## PFP-BETA1, Pyrophosphate--fructose 6-phosphate 1-phosphotransferase subunit beta 1, Arabidopsis thaliana

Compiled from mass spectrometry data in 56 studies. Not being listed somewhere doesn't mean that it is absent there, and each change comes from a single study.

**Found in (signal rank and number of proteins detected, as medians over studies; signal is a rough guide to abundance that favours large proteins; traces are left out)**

cell suspension culture; no. 300 of 4800 (1 study)
embryo; no. 270 of 1900 (1 study)
mature pollen; no. 390 of 3700 (1 study)
cultured cells; no. 600 of 3500 (3 studies, 530 to 3000)
root; no. 790 of 4800 (7 studies, 290 to 1500)
leaf epidermis; no. 720 of 3700 (1 study)
rosette; no. 770 of 3100 (4 studies, 590 to 1400)
seedling; no. 990 of 3800 (18 studies, middle half 540 to 1400)
leaf; no. 1000 of 3000 (7 studies, 510 to 1500)
leaf epidermis (Arabidopsis thaliana with Fusarium graminearum); no. 1200 of 3600 (1 study)
shoot; no. 1400 of 4400 (5 studies, 840 to 2400)
seedling (Arabidopsis thaliana with Actinacidiphila bryophytorum); no. 1300 of 2400 (1 study)
seedling (Arabidopsis thaliana with Actinacidiphila cocklensis); no. 1300 of 2400 (1 study)
whole plant; no. 1900 of 4600 (5 studies, 270 to 2100)
seed; no. 2600 of 4600 (2 studies, 880 to 4300)

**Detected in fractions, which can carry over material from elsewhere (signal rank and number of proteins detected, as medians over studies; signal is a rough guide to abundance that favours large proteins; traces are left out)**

hypocotyl, cytosol; no. 140 of 2900 (1 study)
cell suspension culture, soluble fraction; no. 490 of 6000 (1 study)
cotyledon, soluble fraction; no. 350 of 1800 (1 study)
chloroplasts; no. 700 of 3700 (1 study)
seed, polysomes; no. 1000 of 5300 (1 study)
inflorescence, nuclei-enriched extract; no. 860 of 3200 (1 study)
seed, monosomes; no. 1700 of 6300 (1 study)

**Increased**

dry seeds of Arabidopsis thaliana; YFP-AFP2 overexpression vs Col-0 wild type: 4.3-fold (n=3)
dry seeds of Arabidopsis thaliana; YFP-AFP2 overexpression vs dwa1 dwa2 double mutant, both in dwa1 dwa2 background: 3.3-fold (n=3)
roots of 14-day-old Arabidopsis thaliana seedlings grown on MS Gelzan plates; proUBQ10::sfGFP-MfnG (OMY-producing) vs wild type: 1.7-fold (n=3)
seeds of Arabidopsis thaliana Col-0; 48 h vs 26 h after imbibition: 2.5-fold (n=3)
seeds of Arabidopsis thaliana accession Col-0; imbibed (48 h) vs after-ripened seeds, monosomal fraction: 6.1-fold (n=3)
seedlings of Arabidopsis thaliana Col-0; gun1-101 clpc1 double mutant (20 days) vs wild type (11 days): 1.6-fold (n=3)
shoots of 14-day-old Arabidopsis thaliana seedlings grown on MS Gelzan plates; proUBQ10::sfGFP-MfnG (OMY-producing) vs wild type: 2.1-fold (n=3)

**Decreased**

seeds of Arabidopsis thaliana accession Cvi-0 vs seeds of Arabidopsis thaliana accession Col-0; Cvi-0 vs Col-0, imbibed seeds, monosomal fraction: 5.6-fold (n=3)
seeds of Arabidopsis thaliana accession Cvi-0 vs seeds of Arabidopsis thaliana accession Col-0; Cvi-0 vs Col-0, imbibed seeds, polysomal fraction: 7.4-fold (n=3)
whole seedlings of Arabidopsis thaliana Col-0 grown 3 days in the dark; 24 h white light vs 0 h (etiolated): 1.9-fold (n=3)
whole seedlings of Arabidopsis thaliana Col-0 grown 3 days in the dark; 48 h white light vs 0 h (etiolated): 2.3-fold (n=3)
whole seedlings of Arabidopsis thaliana Col-0 grown 3 days in the dark; 72 h white light vs 0 h (etiolated): 2.7-fold (n=3)
whole seedlings of Arabidopsis thaliana Col-0 grown 3 days in the dark; 96 h white light vs 0 h (etiolated): 2.5-fold (n=3)
whole Arabidopsis thaliana plants; var1-1 mutant vs wild type, under cold stress at 12 °C: 1.9-fold (n=3)